Title: Myosin-9-like (LOC100331639) in Danio rerio

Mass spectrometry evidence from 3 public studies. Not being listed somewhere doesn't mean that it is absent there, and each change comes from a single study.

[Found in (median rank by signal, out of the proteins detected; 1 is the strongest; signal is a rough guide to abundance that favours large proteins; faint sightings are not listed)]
• embryo [rank 900 of 7700 (1 study)]
• liver [rank 1500 of 5200 (1 study)]
• sperm [rank 2800 of 4700 (1 study)]